UGT79B2, UDP-glycosyltransferase 79B2 in Arabidopsis thaliana [Q9T080]

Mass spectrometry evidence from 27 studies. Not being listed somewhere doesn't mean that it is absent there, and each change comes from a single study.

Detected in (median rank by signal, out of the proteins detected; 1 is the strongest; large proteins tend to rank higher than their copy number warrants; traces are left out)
leaf epidermis (Arabidopsis thaliana with Fusarium graminearum): no. 1000 of 3600 (1 study)
leaf trichomes: no. 570 of 940 (1 study)
leaf epidermis: no. 1300 of 3700 (1 study)
leaf: no. 1500 of 2800 (3 studies, 1200 to 2200)
root: no. 2200 of 5700 (6 studies, 1500 to 4200)
shoot: no. 2000 of 4400 (3 studies, 350 to 2500)
seedling: no. 2400 of 5800 (7 studies, 1400 to 3100)
rosette: no. 2000 of 3800 (3 studies, 1600 to 2900)
whole plant: no. 2500 of 4600 (5 studies, 1800 to 5900)

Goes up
8 h high light vs normal light — leaves of 5-week-old Arabidopsis thaliana Col-0 plants — 2.4× (n=4)
snap33-1 mutant vs wild type — 12-day-old Arabidopsis thaliana seedlings — 1.9× (n=3)
nitrogen starvation vs control with nitrogen — Arabidopsis thaliana Col-0 plants — 3.5× (n=4)
carbon starvation vs control with carbon, in atg5 knockout — Arabidopsis thaliana plants — 2.1× (n=4)
nitrogen starvation vs control with nitrogen, in atg5 knockout — Arabidopsis thaliana plants — 2.6× (n=4)
nitrogen starvation vs control with nitrogen, in atg7 knockout — Arabidopsis thaliana plants — 4× (n=4)
nitrogen starvation vs control with nitrogen, in atg8 nine-gene mutant — Arabidopsis thaliana plants — 3.2× (n=4)